# Oryctolagus cuniculus RPL27A, Large ribosomal subunit protein uL15

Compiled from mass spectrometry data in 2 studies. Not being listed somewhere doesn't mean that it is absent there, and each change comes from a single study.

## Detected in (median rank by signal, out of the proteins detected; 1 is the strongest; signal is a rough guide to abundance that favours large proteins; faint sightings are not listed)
• liver (Oryctolagus cuniculus with Rabbit haemorrhagic disease virus) [rank 59 of 1200 (1 study)]
• liver [rank 60 of 1100 (1 study)]
• heart left ventricle [rank 1500 of 4300 (1 study)]